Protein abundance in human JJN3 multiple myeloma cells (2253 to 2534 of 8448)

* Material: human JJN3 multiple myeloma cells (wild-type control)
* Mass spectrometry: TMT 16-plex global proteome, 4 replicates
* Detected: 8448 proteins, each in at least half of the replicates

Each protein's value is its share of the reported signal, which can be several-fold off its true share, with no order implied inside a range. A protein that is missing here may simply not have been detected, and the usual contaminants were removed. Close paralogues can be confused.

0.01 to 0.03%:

| Gene | Protein id | Description |
| --- | --- | --- |
| A0A1W2PNV4 | A0A1W2PNV4 | Actin-related protein 2/3 complex subunit 1A |
| A0A1W2PRB8 | A0A1W2PRB8 | Cofactor required for Sp1 transcriptional activation subunit 6 |
| ABL2 | P42684 | Tyrosine-protein kinase ABL2 |
| ACBD3 | Q9H3P7 | Golgi resident protein GCP60 |
| ACSL3 | O95573 | Fatty acid CoA ligase Acsl3 |
| ADA | P00813 | Adenosine deaminase |
| ADAM17 | P78536 | Disintegrin and metalloproteinase domain-containing protein 17 |
| ADAM9 | Q13443 | Disintegrin and metalloproteinase domain-containing protein 9 |
| AFG2B | Q9BVQ7 | ATPase family gene 2 protein homolog B |
| AKT1 | P31749 | RAC-alpha serine/threonine-protein kinase |
| ANKLE2 | Q86XL3 | Ankyrin repeat and LEM domain-containing protein 2 |
| ANKRD12 | Q6UB98 | Ankyrin repeat domain-containing protein 12 |
| ANKRD44 | Q8N8A2 | Serine/threonine-protein phosphatase 6 regulatory ankyrin repeat subunit B |
| ANP32B | Q92688 | Acidic leucine-rich nuclear phosphoprotein 32 family member B |
| APOL1 | O14791 | Apolipoprotein L1 |
| APPL1 | Q9UKG1 | DCC-interacting protein 13-alpha |
| APRT | P07741 | Adenine phosphoribosyltransferase |
| ARID3A | Q99856 | AT-rich interactive domain-containing protein 3A |
| ARID4B | Q4LE39 | AT-rich interactive domain-containing protein 4B |
| ASPSCR1 | Q9BZE9 | Tether containing UBX domain for GLUT4 |
| ATP5PB | P24539 | ATP synthase peripheral stalk subunit b, mitochondrial |
| BAG5 | Q9UL15 | BAG family molecular chaperone regulator 5 |
| BRAP | Q7Z569 | BRCA1-associated protein |
| BRPF1 | P55201 | Peregrin |
| BSDC1 | Q9NW68 | BSD domain-containing protein 1 |
| CAB39 | Q9Y376 | Calcium-binding protein 39 |
| CAMSAP1 | Q5T5Y3 | Calmodulin-regulated spectrin-associated protein 1 |
| CASP3 | P42574 | Caspase-3 |
| CBX8 | Q9HC52 | Chromobox protein homolog 8 |
| CDCA2 | Q69YH5 | Cell division cycle-associated protein 2 |
| CFAP298 | P57076 | Cilia- and flagella-associated protein 298 |
| CHD3 | Q12873 | Chromodomain-helicase-DNA-binding protein 3 |
| CHD9 | Q3L8U1 | Chromodomain-helicase-DNA-binding protein 9 |
| CHDH | Q8NE62 | Choline dehydrogenase, mitochondrial |
| CIAO1 | O76071 | Probable cytosolic iron-sulfur protein assembly protein CIAO1 |
| CLPP | Q16740 | ATP-dependent Clp protease proteolytic subunit, mitochondrial |
| COIL | P38432 | Coilin |
| COX5A | P20674 | Cytochrome c oxidase subunit 5A, mitochondrial |
| CTHRC1 | Q96CG8 | Collagen triple helix repeat-containing protein 1 |
| CXXC1 | Q9P0U4 | CXXC-type zinc finger protein 1 |
| DAAM1 | Q9Y4D1 | Disheveled-associated activator of morphogenesis 1 |
| DAG1 | Q14118 | Dystroglycan 1 |
| DAZAP1 | Q96EP5 | DAZ-associated protein 1 |
| DCPS | Q96C86 | m7GpppX diphosphatase |
| DCTPP1 | Q9H773 | dCTP pyrophosphatase 1 |
| DDX31 | Q9H8H2 | ATP-dependent DNA helicase DDX31 |
| DDX52 | Q9Y2R4 | Probable ATP-dependent RNA helicase DDX52 |
| DFFA | O00273 | DNA fragmentation factor subunit alpha |
| DGKZ | Q13574 | Diacylglycerol kinase zeta |
| DHCR7 | Q9UBM7 | 7-dehydrocholesterol reductase |
| DHFR | P00374 | Dihydrofolate reductase |
| DHODH | Q02127 | Dihydroorotate dehydrogenase (quinone), mitochondrial |
| DLG1 | Q12959 | Disks large homolog 1 |
| DLGAP4 | Q9Y2H0 | Disks large-associated protein 4 |
| DLGAP5 | Q15398 | Disks large-associated protein 5 |
| DNAAF5 | Q86Y56 | Dynein axonemal assembly factor 5 |
| DNAJA3 | Q96EY1 | DnaJ homolog subfamily A member 3, mitochondrial |
| DNAJC9 | Q8WXX5 | DnaJ homolog subfamily C member 9 |
| DNPEP | Q9ULA0 | Aspartyl aminopeptidase |
| DOCK5 | Q9H7D0 | Dedicator of cytokinesis protein 5 |
| DPP9 | Q86TI2 | Dipeptidyl peptidase 9 |
| DUS3L | Q96G46 | tRNA-dihydrouridine(47) synthase [NAD(P)(+)]-like |
| DUT | P33316 | Deoxyuridine 5'-triphosphate nucleotidohydrolase, mitochondrial |
| EARS2 | Q5JPH6 | Nondiscriminating glutamyl-tRNA synthetase EARS2, mitochondrial |
| ECHDC1 | Q9NTX5 | Ethylmalonyl-CoA decarboxylase |
| EIF1AX/EIF1AY | P47813 | Eukaryotic translation initiation factor 1A, X-chromosomal |
| EIF2B1 | Q14232 | Translation initiation factor eIF2B subunit alpha |
| EIF6 | P56537 | Eukaryotic translation initiation factor 6 |
| ELL | P55199 | RNA polymerase II elongation factor ELL |
| ELOC | Q15369 | Elongin-C |
| ERCC5 | P28715 | DNA excision repair protein ERCC-5 |
| EXOC1 | Q9NV70 | Exocyst complex component 1 |
| EXOC7 | Q9UPT5 | Exocyst complex component 7 |
| EXOSC3 | Q9NQT5 | Exosome complex component RRP40 |
| EXOSC7 | Q15024 | Exosome complex component RRP42 |
| FADS2 | O95864 | Acyl-CoA 6-desaturase |
| FAM111A | Q96PZ2 | Serine protease FAM111A |
| FAM136A | Q96C01 | Protein FAM136A |
| FCHSD2 | O94868 | F-BAR and double SH3 domains protein 2 |
| FOXO3 | O43524 | Forkhead box protein O3 |
| FZD6 | O60353 | Frizzled-6 |
| GBA1 | P04062 | Lysosomal acid glucosylceramidase |
| GCLC | P48506 | Glutamate--cysteine ligase catalytic subunit |
| GCLM | P48507 | Glutamate--cysteine ligase regulatory subunit |
| GFUS | Q13630 | GDP-L-fucose synthase |
| GINS4 | Q9BRT9 | DNA replication complex GINS protein SLD5 |
| GIPC1 | O14908 | PDZ domain-containing protein GIPC1 |
| GLE1 | Q53GS7 | mRNA export factor GLE1 |
| GLRX3 | O76003 | Glutaredoxin-3 |
| GNB2 | P62879 | Guanine nucleotide-binding protein G(I)/G(S)/G(T) subunit beta-2 |
| GNL2 | Q13823 | Nucleolar GTP-binding protein 2 |
| GOLPH3 | Q9H4A6 | Golgi phosphoprotein 3 |
| GRN | P28799 | Progranulin |
| GTF2F2 | P13984 | General transcription factor IIF subunit 2 |
| GTF3C5 | Q9Y5Q8 | General transcription factor 3C polypeptide 5 |
| GTPBP10 | A4D1E9 | GTP-binding protein 10 |
| GUSB | P08236 | Beta-glucuronidase |
| GYS1 | P13807 | Glycogen [starch] synthase, muscle |
| H1-0 | P07305 | Histone H1.0 |
| HAT1 | O14929 | Histone acetyltransferase type B catalytic subunit |
| HLA-C | P10321 | HLA class I histocompatibility antigen, C alpha chain |
| HNRNPA0 | Q13151 | Heterogeneous nuclear ribonucleoprotein A0 |
| HNRNPH3 | P31942 | Heterogeneous nuclear ribonucleoprotein H3 |
| HPRT1 | P00492 | Hypoxanthine-guanine phosphoribosyltransferase |
| HSPE1 | P61604 | 10 kDa heat shock protein, mitochondrial |
| IBTK | Q9P2D0 | Inhibitor of Bruton tyrosine kinase |
| IFI35 | P80217 | Interferon-induced 35 kDa protein |
| IL4I1 | Q96RQ9 | L-amino-acid oxidase |
| ILKAP | Q9H0C8 | Integrin-linked kinase-associated serine/threonine phosphatase 2C |
| IMPDH1 | P20839 | Inosine-5'-monophosphate dehydrogenase 1 |
| INTS12 | Q96CB8 | Integrator complex subunit 12 |
| INTS2 | Q9H0H0 | Integrator complex subunit 2 |
| IRF2BP1 | Q8IU81 | Interferon regulatory factor 2-binding protein 1 |
| IRGQ | Q8WZA9 | Immunity-related GTPase family Q protein |
| ISG20L2 | Q9H9L3 | Interferon-stimulated 20 kDa exonuclease-like 2 |
| ISY1 | Q9ULR0 | Pre-mRNA-splicing factor ISY1 homolog |
| ITGB1 | P05556 | Integrin beta-1 |
| KDM5B | Q9UGL1 | Lysine-specific demethylase 5B |
| KRR1 | Q13601 | KRR1 small subunit processome component homolog |
| LEMD2 | Q8NC56 | LEM domain-containing protein 2 |
| LEO1 | Q8WVC0 | RNA polymerase-associated protein LEO1 |
| LGALS3 | P17931 | Galectin-3 |
| LMAN2 | Q12907 | Vesicular integral-membrane protein VIP36 |
| LRIF1 | Q5T3J3 | Ligand-dependent nuclear receptor-interacting factor 1 |
| LRRC8D | Q7L1W4 | Volume-regulated anion channel subunit LRRC8D |
| LYPLA2 | O95372 | Acyl-protein thioesterase 2 |
| M6PR | P20645 | Cation-dependent mannose-6-phosphate receptor |
| MAP3K4 | Q9Y6R4 | Mitogen-activated protein kinase kinase kinase 4 |
| MARK3 | P27448 | MAP/microtubule affinity-regulating kinase 3 |
| MBD1 | Q9UIS9 | Methyl-CpG-binding domain protein 1 |
| MED14 | O60244 | Mediator of RNA polymerase II transcription subunit 14 |
| METAP1 | P53582 | Methionine aminopeptidase 1 |
| MIDEAS | Q6PJG2 | Mitotic deacetylase-associated SANT domain protein |
| MLH1 | P40692 | DNA mismatch repair protein Mlh1 |
| MPHOSPH8 | Q99549 | M-phase phosphoprotein 8 |
| MPST | P25325 | 3-mercaptopyruvate sulfurtransferase |
| MRI1 | Q9BV20 | Methylthioribose-1-phosphate isomerase |
| MRPL37 | Q9BZE1 | Large ribosomal subunit protein mL37 |
| MRPL45 | Q9BRJ2 | Large ribosomal subunit protein mL45 |
| MRPS26 | Q9BYN8 | Small ribosomal subunit protein mS26 |
| MRPS7 | Q9Y2R9 | Small ribosomal subunit protein uS7m |
| MSH3 | P20585 | DNA mismatch repair protein Msh3 |
| MSI2 | Q96DH6 | RNA-binding protein Musashi homolog 2 |
| MTAP | Q13126 | S-methyl-5'-thioadenosine phosphorylase |
| MTIF2 | P46199 | Translation initiation factor IF-2, mitochondrial |
| MTRR | Q9UBK8 | Methionine synthase reductase |
| MVD | P53602 | Diphosphomevalonate decarboxylase |
| MVK | Q03426 | Mevalonate kinase |
| MYO1E | Q12965 | Unconventional myosin-Ie |
| NAXE | Q8NCW5 | NAD(P)H-hydrate epimerase |
| NCAPG2 | Q86XI2 | Condensin-2 complex subunit G2 |
| NCDN | Q9UBB6 | Neurochondrin |
| NDRG3 | Q9UGV2 | Protein NDRG3 |
| NDUFS4 | O43181 | NADH dehydrogenase [ubiquinone] iron-sulfur protein 4, mitochondrial |
| NEDD1 | Q8NHV4 | Protein NEDD1 |
| NEK9 | Q8TD19 | Serine/threonine-protein kinase Nek9 |
| NELFB | Q8WX92 | Negative elongation factor B |
| NELFCD | Q8IXH7 | Negative elongation factor C/D |
| NF2 | P35240 | Merlin |
| NIPSNAP2 | O75323 | Protein NipSnap homolog 2 |
| NOM1 | Q5C9Z4 | Nucleolar MIF4G domain-containing protein 1 |
| NOP9 | Q86U38 | Nucleolar protein 9 |
| NPAT | Q14207 | Protein NPAT |
| NSUN5 | Q96P11 | 28S rRNA (cytosine-C(5))-methyltransferase |
| NUCKS1 | Q9H1E3 | Nuclear ubiquitous casein and cyclin-dependent kinase substrate 1 |
| NUDT19 | A8MXV4 | Acyl-coenzyme A diphosphatase NUDT19 |
| NUF2 | Q9BZD4 | Kinetochore protein Nuf2 |
| NUP35 | Q8NFH5 | Nucleoporin NUP35 |
| NUP62 | P37198 | Nuclear pore glycoprotein p62 |
| ORC3 | Q9UBD5 | Origin recognition complex subunit 3 |
| OSBPL11 | Q9BXB4 | Oxysterol-binding protein-related protein 11 |
| PARG | Q86W56 | Poly(ADP-ribose) glycohydrolase |
| PBK | Q96KB5 | Lymphokine-activated killer T-cell-originated protein kinase |
| PDE4DIP | Q5VU43 | Myomegalin |
| PDPR | Q8NCN5 | Pyruvate dehydrogenase phosphatase regulatory subunit, mitochondrial |
| PEX1 | O43933 | Peroxisomal ATPase PEX1 |
| PEX19 | P40855 | Peroxisomal biogenesis factor 19 |
| PIGS | Q96S52 | GPI-anchor transamidase component PIGS |
| PIK3C2A | O00443 | Phosphatidylinositol 4-phosphate 3-kinase C2 domain-containing subunit alpha |
| PIP4K2B | P78356 | Phosphatidylinositol 5-phosphate 4-kinase type-2 beta |
| PLCG1 | P19174 | 1-phosphatidylinositol 4,5-bisphosphate phosphodiesterase gamma-1 |
| PLCG2 | P16885 | 1-phosphatidylinositol 4,5-bisphosphate phosphodiesterase gamma-2 |
| PLOD2 | O00469 | Procollagen-lysine,2-oxoglutarate 5-dioxygenase 2 |
| PNPLA6 | Q8IY17 | Patatin-like phospholipase domain-containing protein 6 |
| POLA2 | Q14181 | DNA polymerase alpha subunit B |
| POLR1F | Q3B726 | DNA-directed RNA polymerase I subunit RPA43 |
| POLR2C | P19387 | DNA-directed RNA polymerase II subunit RPB3 |
| PPIL3 | Q9H2H8 | Peptidyl-prolyl cis-trans isomerase-like 3 |
| PTPRF | P10586 | Receptor-type tyrosine-protein phosphatase F |
| PUS3 | Q9BZE2 | tRNA pseudouridine(38/39) synthase |
| PYCR3 | Q53H96 | Pyrroline-5-carboxylate reductase 3 |
| QKI | Q96PU8 | KH domain-containing RNA-binding protein QKI |
| QNG1 | Q5T6V5 | Queuosine 5'-phosphate N-glycosylase/hydrolase |
| QRSL1 | Q9H0R6 | Glutamyl-tRNA(Gln) amidotransferase subunit A, mitochondrial |
| QSOX2 | Q6ZRP7 | Sulfhydryl oxidase 2 |
| RAB21 | Q9UL25 | Ras-related protein Rab-21 |
| RAB6A | P20340 | Ras-related protein Rab-6A |
| RABEP2 | Q9H5N1 | Rab GTPase-binding effector protein 2 |
| RABGAP1 | Q9Y3P9 | Rab GTPase-activating protein 1 |
| RAC2 | P15153 | Ras-related C3 botulinum toxin substrate 2 |
| RAD54L2 | Q9Y4B4 | Helicase ARIP4 |
| RALGAPA1 | Q6GYQ0 | Ral GTPase-activating protein subunit alpha-1 |
| RAPGEF6 | Q8TEU7 | Rap guanine nucleotide exchange factor 6 |
| RASA3 | Q14644 | Ras GTPase-activating protein 3 |
| RBM34 | P42696 | RNA-binding protein 34 |
| RBM4 | Q9BWF3 | RNA-binding protein 4 |
| RCOR1 | Q9UKL0 | REST corepressor 1 |
| RECQL5 | O94762 | ATP-dependent DNA helicase Q5 |
| RELA | Q04206 | Transcription factor p65 |
| RNF114 | Q9Y508 | E3 ubiquitin-protein ligase RNF114 |
| RNGTT | O60942 | mRNA-capping enzyme |
| RPL30 | P62888 | Large ribosomal subunit protein eL30 |
| RPS6KA1 | Q15418 | Ribosomal protein S6 kinase alpha-1 |
| RRP9 | O43818 | U3 small nucleolar RNA-interacting protein 2 |
| RSBN1 | Q5VWQ0 | Lysine-specific demethylase 9 |
| RTCA | O00442 | RNA 3'-terminal phosphate cyclase |
| RUNX2 | Q13950 | Runt-related transcription factor 2 |
| SACM1L | Q9NTJ5 | Phosphatidylinositol-3-phosphatase SAC1 |
| SASS6 | Q6UVJ0 | Spindle assembly abnormal protein 6 homolog |
| SCAMP3 | O14828 | Secretory carrier-associated membrane protein 3 |
| SCAPER | Q9BY12 | S phase cyclin A-associated protein in the endoplasmic reticulum |
| SDC2 | P34741 | Syndecan-2 |
| SDF4 | Q9BRK5 | 45 kDa calcium-binding protein |
| SELENOH | Q8IZQ5 | Selenoprotein H |
| SENP7 | Q9BQF6 | Sentrin-specific protease 7 |
| SETD1A | O15047 | Histone-lysine N-methyltransferase SETD1A |
| SF3A2 | Q15428 | Splicing factor 3A subunit 2 |
| SH3GL1 | Q99961 | Endophilin-A2 |
| SLC25A11 | Q02978 | Mitochondrial 2-oxoglutarate/malate carrier protein |
| SLC25A13 | Q9UJS0 | Electrogenic aspartate/glutamate antiporter SLC25A13, mitochondrial |
| SLC39A7 | Q92504 | Zinc transporter SLC39A7 |
| SMG7 | Q92540 | Nonsense-mediated mRNA decay factor SMG7 |
| SNRNP40 | Q96DI7 | U5 small nuclear ribonucleoprotein 40 kDa protein |
| SNRPA | P09012 | U1 small nuclear ribonucleoprotein A |
| SNRPF | P62306 | Small nuclear ribonucleoprotein F |
| SNX27 | Q96L92 | Sorting nexin-27 |
| SRI | P30626 | Sorcin |
| SRP19 | P09132 | Signal recognition particle 19 kDa protein |
| SRPRB | Q9Y5M8 | Signal recognition particle receptor subunit beta |
| STEEP1 | Q9H5V9 | STING ER exit protein |
| STK39 | Q9UEW8 | STE20/SPS1-related proline-alanine-rich protein kinase |
| STX4 | Q12846 | Syntaxin-4 |
| STXBP2 | Q15833 | Syntaxin-binding protein 2 |
| SURF4 | O15260 | Surfeit locus protein 4 |
| SUZ12 | Q15022 | Polycomb protein SUZ12 |
| TACO1 | Q9BSH4 | Translational activator of cytochrome c oxidase 1 |
| TAF4 | O00268 | Transcription initiation factor TFIID subunit 4 |
| TASOR2 | Q5VWN6 | Protein TASOR 2 |
| TBK1 | Q9UHD2 | Serine/threonine-protein kinase TBK1 |
| TCAF2 | A6NFQ2 | TRPM8 channel-associated factor 2 |
| TDRD3 | Q9H7E2 | Tudor domain-containing protein 3 |
| THUMPD3 | Q9BV44 | tRNA (guanine(6)-N(2))-methyltransferase THUMP3 |
| TOE1 | Q96GM8 | Target of EGR1 protein 1 |
| TOM1 | O60784 | Target of Myb1 membrane trafficking protein |
| TOMM22 | Q9NS69 | Mitochondrial import receptor subunit TOM22 homolog |
| TRAPPC6B | Q86SZ2 | Trafficking protein particle complex subunit 6B |
| TRIM26 | Q12899 | Tripartite motif-containing protein 26 |
| TRMT1 | Q9NXH9 | tRNA (guanine(26)-N(2))-dimethyltransferase |
| TRMT1L | Q7Z2T5 | tRNA (guanine(27)-N(2))-dimethyltransferase |
| TRMT2A | Q8IZ69 | tRNA (uracil-5-)-methyltransferase homolog A |
| TTI1 | O43156 | TELO2-interacting protein 1 homolog |
| TTK | P33981 | Dual specificity protein kinase TTK |
| TXLNG | Q9NUQ3 | Gamma-taxilin |
| TXN2 | Q99757 | Thioredoxin, mitochondrial |
| UBE2E2 | Q96LR5 | Ubiquitin-conjugating enzyme E2 E2 |
| UBE2L3/UBE2L5 | P68036 | Ubiquitin-conjugating enzyme E2 L3 |
| UBN1 | Q9NPG3 | Ubinuclein-1 |
| UHRF2 | Q96PU4 | E3 ubiquitin-protein ligase UHRF2 |
| UIMC1 | Q96RL1 | BRCA1-A complex subunit RAP80 |
| USP28 | Q96RU2 | Ubiquitin carboxyl-terminal hydrolase 28 |
| USP39 | Q53GS9 | Ubiquitin carboxyl-terminal hydrolase 39 |
| UTP23 | Q9BRU9 | rRNA-processing protein UTP23 homolog |
| VIPAS39 | Q9H9C1 | Spermatogenesis-defective protein 39 homolog |
| VPS33B | Q9H267 | Vacuolar protein sorting-associated protein 33B |
| VPS37A | Q8NEZ2 | Vacuolar protein sorting-associated protein 37A |
| VPS50 | Q96JG6 | Syndetin |
| WDR18 | Q9BV38 | WD repeat-containing protein 18 |
| WDR81 | Q562E7 | WD repeat-containing protein 81 |
| WNT5B | Q9H1J7 | Protein Wnt-5b |
| XIAP | P98170 | E3 ubiquitin-protein ligase XIAP |
| ZNF516 | Q92618 | Zinc finger protein 516 |
| ZNF830 | Q96NB3 | Zinc finger protein 830 |